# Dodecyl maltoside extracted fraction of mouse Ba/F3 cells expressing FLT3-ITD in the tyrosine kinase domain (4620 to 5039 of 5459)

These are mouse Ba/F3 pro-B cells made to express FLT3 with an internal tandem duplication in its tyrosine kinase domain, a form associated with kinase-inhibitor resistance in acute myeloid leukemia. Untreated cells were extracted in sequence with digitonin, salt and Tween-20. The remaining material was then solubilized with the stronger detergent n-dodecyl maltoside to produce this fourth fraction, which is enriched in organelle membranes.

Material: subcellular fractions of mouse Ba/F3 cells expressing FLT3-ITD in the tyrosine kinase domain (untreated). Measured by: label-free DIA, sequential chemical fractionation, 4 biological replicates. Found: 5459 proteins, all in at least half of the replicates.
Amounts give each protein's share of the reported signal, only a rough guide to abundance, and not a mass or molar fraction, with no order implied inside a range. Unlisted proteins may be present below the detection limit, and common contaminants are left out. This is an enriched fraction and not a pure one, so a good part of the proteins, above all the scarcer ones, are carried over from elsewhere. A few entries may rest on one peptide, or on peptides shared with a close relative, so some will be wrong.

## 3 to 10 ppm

| gene | name | known location |
| --- | --- | --- |
| 4931406C07Rik |  |  |
| Aatf | Protein AATF | nucleus and nucleolus |
| Abca1 | Phospholipid-transporting ATPase ABCA1 | cell membrane and endosome |
| Abraxas1 | BRCA1-A complex subunit Abraxas 1 | nucleus |
| Acvr1b | Activin receptor type-1B | cell membrane |
| Agap2 | Arf-GAP with GTPase, ANK repeat and PH domain-containing protein 2 | cytoplasm and nucleus |
| Ahsa2 | Activator of 90 kDa heat shock protein ATPase homolog 2 |  |
| Akr1c13 | Aldo-keto reductase family 1 member C13 |  |
| Anapc1 | Anaphase-promoting complex subunit 1 |  |
| Apobec3 | DNA dC->dU-editing enzyme APOBEC-3 | cytoplasm |
| Arfgef2 | Brefeldin A-inhibited guanine nucleotide-exchange protein 2 | cytoplasm and membrane |
| Arhgap17 | Rho GTPase-activating protein 17 | membrane and cytoplasm |
| Arhgap45 | Rho GTPase-activating protein 45 | cytoplasm and cell projection |
| Armc8 | Armadillo repeat-containing protein 8 | nucleus and cytoplasm |
| B4galnt4 | N-acetyl-beta-glucosaminyl-glycoprotein 4-beta-N-acetylgalactosaminyltransferase 1 | Golgi |
| C1rl | Complement C1r subcomponent-like protein | secreted |
| Ccnb1 | G2/mitotic-specific cyclin-B1 | cytoplasm and nucleus |
| Cdkn2aipnl | CDKN2AIP N-terminal-like protein |  |
| Cggbp1 | CGG triplet repeat-binding protein 1 | nucleus |
| Chaf1a | Chromatin assembly factor 1 subunit A | nucleus |
| Commd1 | COMM domain-containing protein 1 | nucleus and cytoplasm |
| Cwc27 | Spliceosome-associated protein CWC27 homolog | nucleus |
| Ddx60 |  |  |
| Dennd4a |  |  |
| Dnaaf5 | Dynein axonemal assembly factor 5 | cytoplasm and cytoplasmic granule |
| Dnajb2 | DnaJ homolog subfamily B member 2 | cytoplasm and nucleus |
| Dnajc21 | DnaJ homolog subfamily C member 21 | cytoplasm and nucleus |
| Dram2 | DNA damage-regulated autophagy modulator protein 2 | lysosome and photoreceptor inner segment |
| Dusp12 | Dual specificity protein phosphatase 12 | nucleus and cytoplasm |
| Eif2d | Eukaryotic translation initiation factor 2D | cytoplasm |
| Eif4e2 | Eukaryotic translation initiation factor 4E type 2 | cytoplasm and p-body |
| Eloa | Elongin-A | nucleus |
| Exoc7 | Exocyst complex component 7 | cytoplasm and cytosol |
| Fam32a | Protein FAM32A | nucleus |
| Fbxl4 | F-box/LRR-repeat protein 4 | cytoplasm and nucleus |
| Gclc | Glutamate--cysteine ligase catalytic subunit |  |
| Gipc1 | PDZ domain-containing protein GIPC1 | cytoplasm and membrane |
| Hmgcr | 3-hydroxy-3-methylglutaryl-coenzyme A reductase | endoplasmic reticulum and peroxisome |
| Htt | Huntingtin | cytoplasm and nucleus |
| Hypk | Huntingtin-interacting protein K | nucleus and cytoplasm |
| Ice2 | Little elongation complex subunit 2 | nucleus |
| Icoslg | ICOS ligand | cell membrane |
| Igbp1 | Immunoglobulin-binding protein 1 | cytoplasm |
| Ints10 | Integrator complex subunit 10 | nucleus |
| Iqsec1 | IQ motif and SEC7 domain-containing protein 1 | cytoplasm and nucleus |
| Kdm5b | Lysine-specific demethylase 5B | nucleus |
| Keap1 | Kelch-like ECH-associated protein 1 | cytoplasm and nucleus |
| Kif1bp |  |  |
| Lancl1 | Glutathione S-transferase LANCL1 | cytoplasm and cell membrane |
| Larp1b |  |  |
| Leprot | Leptin receptor gene-related protein | Golgi and endosome membrane |
| Ltb4r | Leukotriene B4 receptor 1 | cell membrane |
| Lzic | Protein LZIC |  |
| Mapk9 | Mitogen-activated protein kinase 9 | cytoplasm and nucleus |
| Marveld1 | MARVEL domain-containing protein 1 | cell membrane and nucleus |
| Med1 | Mediator of RNA polymerase II transcription subunit 1 | nucleus |
| Med4 | Mediator of RNA polymerase II transcription subunit 4 | nucleus |
| Metap1 | Methionine aminopeptidase 1 | cytoplasm |
| Mylk | Myosin light chain kinase, smooth muscle | cytoplasm and cell projection |
| Nbn | Nibrin | nucleus and chromosome |
| Npat | Protein NPAT | nucleus |
| Osbpl10 | Oxysterol-binding protein-related protein 10 | cytoplasm and cytoskeleton |
| Pcmtd2 | Protein-L-isoaspartate O-methyltransferase domain-containing protein 2 | cytoplasm |
| Polr2j | DNA-directed RNA polymerase II subunit RPB11 | nucleus |
| Ppp1r14b | Protein phosphatase 1 regulatory subunit 14B | cytoplasm |
| Ppp5c | Serine/threonine-protein phosphatase 5 | nucleus and cytoplasm |
| Psmg2 | Proteasome assembly chaperone 2 | nucleus |
| Ptpn18 | Tyrosine-protein phosphatase non-receptor type 18 | nucleus and cytoplasm |
| Ptpn21 | Tyrosine-protein phosphatase non-receptor type 21 | cytoplasm and cytoskeleton |
| Rabggta | Geranylgeranyl transferase type-2 subunit alpha |  |
| Rabif | Guanine nucleotide exchange factor MSS4 |  |
| Rin3 | Ras and Rab interactor 3 | cytoplasm and cytoplasmic vesicle |
| Rnf187 | E3 ubiquitin-protein ligase RNF187 | cytoplasm and nucleus |
| Rrp7a | Ribosomal RNA-processing protein 7 homolog A | nucleus and nucleolus |
| Sash3 | SAM and SH3 domain-containing protein 3 |  |
| Serpine1 | Plasminogen activator inhibitor 1 | secreted |
| Sh3glb2 | Endophilin-B2 | cytoplasm |
| Slc1a3 | Excitatory amino acid transporter 1 | cell membrane |
| Slc39a9 | Zinc transporter ZIP9 | Golgi and cell membrane |
| Slc6a9 | Sodium- and chloride-dependent glycine transporter 1 | cell membrane |
| Sod1 | Superoxide dismutase [Cu-Zn] | cytoplasm and nucleus |
| Spty2d1 | Protein SPT2 homolog | nucleus and nucleolus |
| Stag2 | Cohesin subunit SA-2 | nucleus and chromosome |
| Tarbp2 | RISC-loading complex subunit TARBP2 | cytoplasm and perinuclear region |
| Tbl1x | F-box-like/WD repeat-containing protein TBL1X | nucleus |
| Tbl3 | Transducin beta-like protein 3 | nucleus and nucleolus |
| Thoc5 | THO complex subunit 5 homolog | nucleus and cytoplasm |
| Tmem101 | Transmembrane protein 101 | membrane |
| Tmem120b | Transmembrane protein 120B | nucleus |
| Trappc9 | Trafficking protein particle complex subunit 9 | Golgi and endoplasmic reticulum |
| Tubgcp3 | Gamma-tubulin complex component 3 | cytoplasm and cytoskeleton |
| Uba5 | Ubiquitin-like modifier-activating enzyme 5 | cytoplasm and nucleus |
| Ube2d2 | Ubiquitin-conjugating enzyme E2 D2 |  |
| Ube2o | (E3-independent) E2 ubiquitin-conjugating enzyme UBE2O | cytoplasm and nucleus |
| Ulbp1 |  |  |
| Upf3b |  |  |
| Wasf2 | Actin-binding protein WASF2 | cytoplasm and cytoskeleton |
| Yipf2 | Protein YIPF2 | Golgi and late endosome membrane |
| Zc3hav1l | Zinc finger CCCH-type antiviral protein 1-like |  |
| Zc3hc1 | Zinc finger C3HC-type protein 1 | nucleus |
| Zfp646 | Zinc finger protein 646 |  |

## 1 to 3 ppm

| gene | name | known location |
| --- | --- | --- |
| Abcb1b | ATP-dependent translocase ABCB1 | cell membrane and apical cell membrane |
| Adi1 | Acireductone dioxygenase | cytoplasm and nucleus |
| Adk | Adenosine kinase | nucleus and cytoplasm |
| Adnp | Activity-dependent neuroprotector homeobox protein | nucleus and chromosome |
| Ahctf1 | Protein ELYS | chromosome and centromere |
| Ahnak |  |  |
| Akap13 | A-kinase anchor protein 13 | cytoplasm and cytosol |
| Akt1s1 | Proline-rich AKT1 substrate 1 | cytoplasm and cytosol |
| Aldh16a1 | Aldehyde dehydrogenase family 16 member A1 |  |
| Ankhd1 |  |  |
| Anln | Anillin | nucleus and cytoplasm |
| Ap5b1 | AP-5 complex subunit beta-1 |  |
| Apaf1 | Apoptotic protease-activating factor 1 | cytoplasm |
| Arl6ip4 | ADP-ribosylation factor-like protein 6-interacting protein 4 | nucleus and nucleolus |
| Arl6ip6 | ADP-ribosylation factor-like protein 6-interacting protein 6 | nucleus |
| Ash2l | Set1/Ash2 histone methyltransferase complex subunit ASH2 | nucleus |
| Atf2 | Cyclic AMP-dependent transcription factor ATF-2 | nucleus and cytoplasm |
| Atf6 | Cyclic AMP-dependent transcription factor ATF-6 alpha | endoplasmic reticulum and Golgi |
| Atg101 | Autophagy-related protein 101 | cytoplasm and preautophagosomal structure |
| Atg7 | Ubiquitin-like modifier-activating enzyme ATG7 | cytoplasm and preautophagosomal structure |
| Atp8b2 | Phospholipid-transporting ATPase ID | cell membrane and endoplasmic reticulum |
| Atp9a | Probable phospholipid-transporting ATPase IIA | early endosome membrane and recycling endosome membrane |
| AW551984 | von Willebrand factor A domain-containing protein 5A |  |
| B3gnt7 | UDP-GlcNAc:betaGal beta-1,3-N-acetylglucosaminyltransferase 7 | Golgi |
| Baz2b | Bromodomain adjacent to zinc finger domain protein 2B | nucleus |
| Bclaf3 | BCLAF1 and THRAP3 family member 3 | mitochondrion |
| Bms1 |  |  |
| Borcs8 | BLOC-1-related complex subunit 8 | lysosome |
| Brap | BRCA1-associated protein | cytoplasm |
| Brca1 | Breast cancer type 1 susceptibility protein homolog | nucleus and chromosome |
| Brk1 | Protein BRICK1 | cytoplasm and cytoskeleton |
| Bub1 | Mitotic checkpoint serine/threonine-protein kinase BUB1 | nucleus and chromosome |
| Casp6 | Caspase-6 | cytoplasm and nucleus |
| Cblb | E3 ubiquitin-protein ligase CBL-B | cytoplasm |
| Cc2d1b | Coiled-coil and C2 domain-containing protein 1B | nucleus |
| Ccdc28a |  |  |
| Ccl9 | C-C motif chemokine 9 | secreted |
| Cd151 | CD151 antigen | cell membrane |
| Cd2ap | CD2-associated protein | cytoplasm and cytoskeleton |
| Cd74 | H-2 class II histocompatibility antigen gamma chain | late endosome and lysosome |
| Cdc16 | Cell division cycle protein 16 homolog |  |
| Cdc23 | Cell division cycle protein 23 homolog |  |
| Cdk13 | Cyclin-dependent kinase 13 | nucleus |
| Cdr2 | Cerebellar degeneration-related protein 2 |  |
| Cep131 | Centrosomal protein of 131 kDa | cytoplasm and cytoskeleton |
| Cftr | Cystic fibrosis transmembrane conductance regulator | apical cell membrane and early endosome membrane |
| Champ1 | Chromosome alignment-maintaining phosphoprotein 1 | nucleus and chromosome |
| Chmp2b | Charged multivesicular body protein 2b | cytoplasm and cytosol |
| Cic | Protein capicua homolog | nucleus |
| Cip2a | Protein CIP2A | cytoplasm and chromosome |
| Cit | Citron Rho-interacting kinase | cytoplasm |
| Clcn2 | Chloride channel protein 2 | cell membrane and myelin membrane |
| Cmss1 | Protein CMSS1 |  |
| Cmya5 | Cardiomyopathy-associated protein 5 | nucleus and cytoplasm |
| Cntrl | Centriolin | cytoplasm and cytoskeleton |
| Col15a1 | Collagen alpha-1(XV) chain | secreted and extracellular space |
| Crlf3 | Cytokine receptor-like factor 3 | cytoplasm |
| Cry1 | Cryptochrome-1 | cytoplasm and nucleus |
| Csf1 | Macrophage colony-stimulating factor 1 | cell membrane and secreted |
| Ctnna1 | Catenin alpha-1 | cytoplasm and cytoskeleton |
| Ctso | Cathepsin O | lysosome |
| Dapp1 | Dual adapter for phosphotyrosine and 3-phosphotyrosine and 3-phosphoinositide | cytoplasm and membrane |
| Dcaf13 | DDB1- and CUL4-associated factor 13 | nucleus and nucleolus |
| Dcun1d3 | DCN1-like protein 3 | cell membrane and cytoplasm |
| Ddx20 | Probable ATP-dependent RNA helicase DDX20 | cytoplasm and nucleus |
| Ddx49 | Probable ATP-dependent RNA helicase DDX49 | nucleus and nucleolus |
| Def6 | Differentially expressed in FDCP 6 | cytoplasm and cell membrane |
| Dennd2d | DENN domain-containing protein 2D | cytoplasm |
| Dffa | DNA fragmentation factor subunit alpha | cytoplasm |
| Dipk1b | Divergent protein kinase domain 1B | endoplasmic reticulum |
| Dis3l2 | DIS3-like exonuclease 2 | cytoplasm and p-body |
| Dnajc22 | DnaJ homolog subfamily C member 22 | membrane |
| Dnm3 | Dynamin-3 | cytoplasm and cytoskeleton |
| Dolk | Dolichol kinase | endoplasmic reticulum |
| Dph5 | Diphthine methyl ester synthase |  |
| Dsn1 | Kinetochore-associated protein DSN1 homolog | nucleus and chromosome |
| Dus3l | tRNA-dihydrouridine(47) synthase [NAD(P)(+)]-like |  |
| Eif2b1 | Translation initiation factor eIF2B subunit alpha | cytoplasm and cytosol |
| Elof1 | Transcription elongation factor 1 homolog | nucleus and chromosome |
| Enah | Protein enabled homolog | cytoplasm and cytoskeleton |
| Epb41l5 | Band 4.1-like protein 5 | cytoplasm and cell junction |
| Eppk1 | Epiplakin | cytoplasm and cytoskeleton |
| Esf1 | ESF1 homolog | nucleus and nucleolus |
| Exoc2 | Exocyst complex component 2 | midbody and midbody ring |
| Exoc8 | Exocyst complex component 8 | cytoplasm and perinuclear region |
| Exosc3 | Exosome complex component RRP40 | cytoplasm and nucleus |
| Fadd | FAS-associated death domain protein | cytoplasm |
| Fam171a2 | Protein FAM171A2 | membrane |
| Fam210b | Protein FAM210B, mitochondrial | mitochondrion |
| Fbxo38 | F-box only protein 38 | cytoplasm and cytosol |
| Fbxw11 | F-box/WD repeat-containing protein 11 | cytoplasm and nucleus |
| Fcgrt | IgG receptor FcRn large subunit p51 | cell membrane and endosome membrane |
| Flywch1 | FLYWCH-type zinc finger-containing protein 1 | nucleus and chromosome |
| Fnbp4 | Formin-binding protein 4 |  |
| Fnta | Protein farnesyltransferase/geranylgeranyltransferase type-1 subunit alpha |  |
| Gga2 | ADP-ribosylation factor-binding protein GGA2 | Golgi and endosome membrane |
| Gid8 | Glucose-induced degradation protein 8 homolog | cytoplasm and nucleus |
| Gltp | Glycolipid transfer protein | cytoplasm |
| Gmds | GDP-mannose 4,6 dehydratase |  |
| Gmip | GEM-interacting protein |  |
| Gmppa | Mannose-1-phosphate guanylyltransferase regulatory subunit alpha | cytoplasm |
| Gmppb | Mannose-1-phosphate guanylyltransferase catalytic subunit beta | cytoplasm |
| Gpatch4 | G patch domain-containing protein 4 |  |
| Gpr141 | Probable G-protein coupled receptor 141 | cell membrane |
| Gpr180 | Integral membrane protein GPR180 | membrane |
| Gtf2a1 | Transcription initiation factor IIA subunit 1 | nucleus |
| Gtf2e1 | General transcription factor IIE subunit 1 | nucleus |
| Gtf3c5 | General transcription factor 3C polypeptide 5 | nucleus |
| Haus1 | HAUS augmin-like complex subunit 1 | cytoplasm and cytoskeleton |
| Hdac6 | Protein deacetylase HDAC6 | cytoplasm and cytoskeleton |
| Hectd3 | E3 ubiquitin-protein ligase HECTD3 | cytoplasm and perinuclear region |
| Helb | DNA helicase B | nucleus and cytoplasm |
| Hivep1 | Zinc finger protein 40 | nucleus |
| Hjurp | Holliday junction recognition protein | nucleus and nucleolus |
| Hmmr | Hyaluronan mediated motility receptor | cell surface and cytoplasm |
| Homer1 | Homer protein homolog 1 | cytoplasm and postsynaptic density |
| Hpf1 | Histone PARylation factor 1 | chromosome and nucleus |
| Ica1 | Islet cell autoantigen 1 | cytoplasm and cytosol |
| Il2rg | Cytokine receptor common subunit gamma | cell membrane and cell surface |
| Inpp5a | Inositol polyphosphate-5-phosphatase A | cell membrane and cell projection |
| Inppl1 | Phosphatidylinositol 3,4,5-trisphosphate 5-phosphatase 2 | cytoplasm and cytosol |
| Ints14 | Integrator complex subunit 14 | nucleus |
| Ints3 | Integrator complex subunit 3 | nucleus and cytoplasm |
| Ints4 | Integrator complex subunit 4 | nucleus and cytoplasm |
| Ints9 | Integrator complex subunit 9 | nucleus and cytoplasm |
| Irak4 | Interleukin-1 receptor-associated kinase 4 | cytoplasm |
| Irf3 | Interferon regulatory factor 3 | cytoplasm and nucleus |
| Kcnk5 |  |  |
| Kdm4b | Lysine-specific demethylase 4B | nucleus |
| Kif1b | Kinesin-like protein KIF1B | cytoplasm and cytoskeleton |
| Kif2c | Kinesin-like protein KIF2C | cytoplasm and cytoskeleton |
| Klhl22 | Kelch-like protein 22 | cytoplasm and cytosol |
| Klhl9 | Kelch-like protein 9 |  |
| Kmt5c | Histone-lysine N-methyltransferase KMT5C | nucleus and chromosome |
| Kptn | KICSTOR complex protein kaptin | lysosome and cell projection |
| Krit1 | Krev interaction trapped protein 1 | cytoplasm and cytoskeleton |
| Ksr1 | Kinase suppressor of Ras 1 | cytoplasm and membrane |
| Lama5 | Laminin subunit alpha-5 | secreted and extracellular space |
| Lig1 | DNA ligase 1 | nucleus |
| Lims1 | LIM and senescent cell antigen-like-containing domain protein 1 | cell junction and focal adhesion |
| Lrch3 | DISP complex protein LRCH3 | cytoplasm |
| Lrrc40 | Leucine-rich repeat-containing protein 40 |  |
| Lrrfip1 | Leucine-rich repeat flightless-interacting protein 1 | nucleus and cytoplasm |
| Ly96 | Lymphocyte antigen 96 | secreted and extracellular space |
| Manea | Glycoprotein endo-alpha-1,2-mannosidase | Golgi |
| Map2k2 | Dual specificity mitogen-activated protein kinase kinase 2 | cytoplasm and membrane |
| Map2k4 | Dual specificity mitogen-activated protein kinase kinase 4 | cytoplasm and nucleus |
| Max | Protein max | nucleus and cell projection |
| Mbp | Myelin basic protein | myelin membrane and cytoplasm |
| Mdc1 | Mediator of DNA damage checkpoint protein 1 | nucleus and chromosome |
| Med15 | Mediator of RNA polymerase II transcription subunit 15 | cytoplasm and nucleus |
| Med23 | Mediator of RNA polymerase II transcription subunit 23 | nucleus |
| Med24 | Mediator of RNA polymerase II transcription subunit 24 | nucleus |
| Med30 | Mediator of RNA polymerase II transcription subunit 30 | nucleus |
| Mlst8 | Target of rapamycin complex subunit LST8 | lysosome and cytoplasm |
| Mmaa | Methylmalonic aciduria type A homolog, mitochondrial | mitochondrion and cytoplasm |
| Mmtag2 | Multiple myeloma tumor-associated protein 2 homolog |  |
| Morf4l2 | Mortality factor 4-like protein 2 | nucleus |
| Mre11 | Double-strand break repair protein MRE11 | nucleus and chromosome |
| Mvb12a | Multivesicular body subunit 12A | cytoplasm and cytoskeleton |
| Myh15 |  |  |
| Myo5a | Unconventional myosin-Va |  |
| Naa25 | N-alpha-acetyltransferase 25, NatB auxiliary subunit | cytoplasm |
| Nae1 | NEDD8-activating enzyme E1 regulatory subunit | cell membrane |
| Ncapg2 | Condensin-2 complex subunit G2 | nucleus |
| Nck2 | Cytoplasmic protein NCK2 | cytoplasm and endoplasmic reticulum |
| Ncor2 | Nuclear receptor corepressor 2 | nucleus |
| Nelfe | Negative elongation factor E | nucleus and chromosome |
| Neu3 | Sialidase-3 | cell membrane and membrane |
| Nfatc2 | Nuclear factor of activated T-cells, cytoplasmic 2 | cytoplasm and nucleus |
| Ninj1 | Ninjurin-1 | cell membrane and synaptic cell membrane |
| Nkapd1 |  |  |
| Nmt2 | Glycylpeptide N-tetradecanoyltransferase 2 | cytoplasm and membrane |
| Nol6 | Nucleolar protein 6 | nucleus and nucleolus |
| Nol8 | Nucleolar protein 8 | nucleus and nucleolus |
| Nop9 | Nucleolar protein 9 |  |
| Nprl3 | GATOR1 complex protein NPRL3 | lysosome |
| Nqo1 | NAD(P)H dehydrogenase [quinone] 1 | cytoplasm and cytosol |
| Nrip1 | Nuclear receptor-interacting protein 1 | nucleus |
| Nudcd1 | NudC domain-containing protein 1 | cytoplasm and nucleus |
| Nxt1 | NTF2-related export protein 1 | nucleus and cytoplasm |
| Ocrl | Inositol polyphosphate 5-phosphatase OCRL | cytoplasmic vesicle and phagosome membrane |
| Odf2l | Protein BCAP | cytoplasm and cytoskeleton |
| Parp3 | Protein mono-ADP-ribosyltransferase PARP3 | nucleus and chromosome |
| Pcid2 | PCI domain-containing protein 2 | cytoplasm and nucleus |
| Pcyt1a | Choline-phosphate cytidylyltransferase A | cytoplasm and cytosol |
| Pdcl3 | Phosducin-like protein 3 | cytoplasm and perinuclear region |
| Pdxdc1 | Pyridoxal-dependent decarboxylase domain-containing protein 1 |  |
| Pfdn1 | Prefoldin subunit 1 |  |
| Phf10 | PHD finger protein 10 | nucleus |
| Phf3 |  |  |
| Pik3ip1 | Phosphoinositide-3-kinase-interacting protein 1 | cell membrane |
| Pik3r1 | Phosphatidylinositol 3-kinase regulatory subunit alpha |  |
| Pkp1 | Plakophilin-1 | nucleus and cytoplasm |
| Pla2g12a | Group XIIA secretory phospholipase A2 | secreted and cytoplasm |
| Plekha2 | Pleckstrin homology domain-containing family A member 2 | cytoplasm and cell membrane |
| Plekhm1 | Pleckstrin homology domain-containing family M member 1 | autolysosome membrane and endosome membrane |
| Plpp5 | Phospholipid phosphatase 5 | cell membrane |
| Polr1b | DNA-directed RNA polymerase I subunit RPA2 | nucleus and nucleolus |
| Ppp4r2 | Serine/threonine-protein phosphatase 4 regulatory subunit 2 | cytoplasm and cytoskeleton |
| Ppp6r2 | Serine/threonine-protein phosphatase 6 regulatory subunit 2 | cytoplasm |
| Prmt6 | Protein arginine N-methyltransferase 6 | nucleus |
| Prr14l |  |  |
| Prrc2b | Protein PRRC2B |  |
| Psmg1 | Proteasome assembly chaperone 1 | cytoplasm and endoplasmic reticulum |
| Pstpip1 | Proline-serine-threonine phosphatase-interacting protein 1 | cytoplasm and perinuclear region |
| Pstpip2 | Proline-serine-threonine phosphatase-interacting protein 2 | cytoplasm and membrane |
| Ptp4a2 | Protein tyrosine phosphatase type IVA 2 | cell membrane and early endosome |
| Ptrh1 | Probable peptidyl-tRNA hydrolase |  |
| Ptrhd1 | Putative peptidyl-tRNA hydrolase PTRHD1 |  |
| Pus7l | Pseudouridylate synthase PUS7L |  |
| Pvr |  |  |
| Pxn | Paxillin | cytoplasm and cytoskeleton |
| Rabl6 | Rab-like protein 6 | nucleus and cytoplasm |
| Rb1cc1 | RB1-inducible coiled-coil protein 1 | nucleus and cytoplasm |
| Rbbp5 | Retinoblastoma-binding protein 5 | nucleus |
| Rhof | Rho-related GTP-binding protein RhoF | cell membrane and cytoplasm |
| Ric8a | Chaperone Ric-8A | cytoplasm and cell cortex |
| Rictor | Rapamycin-insensitive companion of mTOR | cell membrane and endoplasmic reticulum |
| Ripor2 | Rho family-interacting cell polarization regulator 2 | cytoplasm and cytoskeleton |
| Rlim | E3 ubiquitin-protein ligase RLIM | nucleus |
| Rnf181 | E3 ubiquitin-protein ligase RNF181 |  |
| Rnf213 | E3 ubiquitin-protein ligase RNF213 | cytoplasm and cytosol |
| Rnf220 | E3 ubiquitin-protein ligase Rnf220 | cytoplasm and nucleus |
| Rnf34 | E3 ubiquitin-protein ligase RNF34 | cell membrane and endomembrane system |
| Rnf40 | E3 ubiquitin-protein ligase BRE1B | nucleus |
| Rogdi | Protein rogdi homolog | nucleus and presynapse |
| Rp1 | Oxygen-regulated protein 1 | cytoplasm and cytoskeleton |
| Rps19bp1 | Active regulator of SIRT1 | nucleus and nucleolus |
| Rsrc2 | Arginine/serine-rich coiled-coil protein 2 |  |
| Rtfdc1 |  |  |
| Sapcd2 | Suppressor APC domain-containing protein 2 | cytoplasm and nucleus |
| Satb2 | DNA-binding protein SATB2 | nucleus |
| Scyl3 | Protein-associating with the carboxyl-terminal domain of ezrin | cytoplasm and Golgi |
| Sec61a2 | Protein transport protein Sec61 subunit alpha isoform 2 | endoplasmic reticulum |
| Secisbp2l | Selenocysteine insertion sequence-binding protein 2-like |  |
| Sema6b | Semaphorin-6B | cell membrane |
| Serinc5 | Serine incorporator 5 | cell membrane |
| Sh3kbp1 | SH3 domain-containing kinase-binding protein 1 | cytoplasm and cytoskeleton |
| Skap2 | Src kinase-associated phosphoprotein 2 | cytoplasm |
| Slc25a37 | Mitoferrin-1 | mitochondrion |
| Slc26a2 | Sulfate transporter | cell membrane and apical cell membrane |
| Slc43a3 | Equilibrative nucleobase transporter 1 | basolateral cell membrane |
| Smc5 | Structural maintenance of chromosomes protein 5 | nucleus and chromosome |
| Smg6 | Telomerase-binding protein EST1A | nucleus and nucleolus |
| Smim19 | Small integral membrane protein 19 | membrane |
| Smn1 | Survival motor neuron protein | nucleus and gem |
| Sp110 | Sp110 nuclear body protein | nucleus |
| Spg11 | Spatacsin | cytoplasm and cytosol |
| Srebf1 | Sterol regulatory element-binding protein 1 | endoplasmic reticulum and Golgi |
| Srxn1 | Sulfiredoxin-1 | cytoplasm |
| Stat2 | Signal transducer and activator of transcription 2 | cytoplasm and nucleus |
| Stat5a | Signal transducer and activator of transcription 5A | cytoplasm and nucleus |
| Stk25 | Serine/threonine-protein kinase 25 | cytoplasm and Golgi |
| Suz12 | Polycomb protein Suz12 | nucleus and chromosome |
| Tatdn3 | Putative deoxyribonuclease TATDN3 | nucleus |
| Tctn3 | Tectonic-3 | membrane |
| Tent2 | Poly(A) RNA polymerase GLD2 | cytoplasm and nucleus |
| Tent5a | Terminal nucleotidyltransferase 5A | cytoplasm |
| Tfe3 | Transcription factor E3 | cytoplasm and cytosol |
| Thada | tRNA (32-2'-O)-methyltransferase regulator THADA |  |
| Thap11 | THAP domain-containing protein 11 | nucleus and cytoplasm |
| Thap12 | 52 kDa repressor of the inhibitor of the protein kinase |  |
| Thumpd3 | tRNA (guanine(6)-N(2))-methyltransferase THUMP3 | cytoplasm |
| Tiprl | TIP41-like protein | cytoplasm |
| Tjp2 | Tight junction protein 2 | cell junction and adherens junction |
| Tk1 | Thymidine kinase, cytosolic | cytoplasm |
| Tmed8 | Protein TMED8 |  |
| Tmem18 | Transmembrane protein 18 | cytoplasm and nucleus |
| Tmem184b | Transmembrane protein 184B | membrane |
| Tmem238 | Transmembrane protein 238 | membrane |
| Tmem267 | Transmembrane protein 267 | membrane |
| Tnip1 | TNFAIP3-interacting protein 1 | cytoplasm and nucleus |
| Tnpo3 | Transportin-3 | nucleus and cytoplasm |
| Tp53bp1 | TP53-binding protein 1 | nucleus and chromosome |
| Tpcn1 | Two pore calcium channel protein 1 | lysosome and endosome membrane |
| Tradd | Tumor necrosis factor receptor type 1-associated DEATH domain protein | nucleus and cytoplasm |
| Trappc1 | Trafficking protein particle complex subunit 1 | Golgi and endoplasmic reticulum |
| Trappc4 | Trafficking protein particle complex subunit 4 | postsynaptic cell membrane and Golgi |
| Trappc6b | Trafficking protein particle complex subunit 6B | Golgi and endoplasmic reticulum |
| Treh | Trehalase | cell membrane |
| Trim27 | Zinc finger protein RFP | nucleus and cytoplasm |
| Trip13 | Pachytene checkpoint protein 2 homolog |  |
| Trrap | Transformation/transcription domain-associated protein | nucleus |
| Trub1 | Pseudouridylate synthase TRUB1 | nucleus and cytoplasm |
| Ttc5 | Tetratricopeptide repeat protein 5 | nucleus and cytoplasm |
| Ttc9c | Tetratricopeptide repeat protein 9C |  |
| Ttf1 | Transcription termination factor 1 | nucleus and nucleolus |
| Ttyh2 | Protein tweety homolog 2 | cell membrane |
| Twistnb |  |  |
| Txlna | Alpha-taxilin |  |
| Ube2e1 | Ubiquitin-conjugating enzyme E2 E1 | nucleus |
| Ube2f | NEDD8-conjugating enzyme UBE2F |  |
| Ube2v2 | Ubiquitin-conjugating enzyme E2 variant 2 |  |
| Ube3b | Ubiquitin-protein ligase E3B | postsynaptic density |
| Ube3c | Ubiquitin-protein ligase E3C |  |
| Ubxn7 | UBX domain-containing protein 7 | nucleus |
| Ucp2 | Dicarboxylate carrier UCP2 | mitochondrion |
| Upf2 | Regulator of nonsense transcripts 2 | cytoplasm and perinuclear region |
| Uri1 | Unconventional prefoldin RPB5 interactor | nucleus and cytoplasm |
| Usp24 | Ubiquitin carboxyl-terminal hydrolase 24 |  |
| Usp25 | Ubiquitin carboxyl-terminal hydrolase 25 | cytoplasm and nucleus |
| Usp4 | Ubiquitin carboxyl-terminal hydrolase 4 | cytoplasm and nucleus |
| Usp48 | Ubiquitin carboxyl-terminal hydrolase 48 | cytoplasm and nucleus |
| Usp8 | Ubiquitin carboxyl-terminal hydrolase 8 | cytoplasm and nucleus |
| Usp9x | Ubiquitin carboxyl-terminal hydrolase 9X | cytoplasm and cytosol |
| Utp15 | U3 small nucleolar RNA-associated protein 15 homolog | nucleus and nucleolus |
| Utp23 | rRNA-processing protein UTP23 homolog | nucleus and nucleolus |
| Utp4 | U3 small nucleolar RNA-associated protein 4 homolog | nucleus and nucleolus |
| Vsig10 | V-set and immunoglobulin domain-containing protein 10 | membrane |
| Wdr81 | WD repeat-containing protein 81 | early endosome membrane and late endosome membrane |
| Xk | Endoplasmic reticulum membrane adapter protein XK | endoplasmic reticulum |
| Xrn1 | 5'-3' exoribonuclease 1 | cytoplasm |
| Zbtb8os | Protein archease |  |
| Zc3h10 | Zinc finger CCCH domain-containing protein 10 | nucleus |
| Zmat2 | Zinc finger matrin-type protein 2 | nucleus |
| Znf48 | Zinc finger protein 48 | nucleus |
| Znf687 | Zinc finger protein 687 | cytoplasm and nucleus |
| Zzef1 | Zinc finger ZZ-type and EF-hand domain-containing protein 1 |  |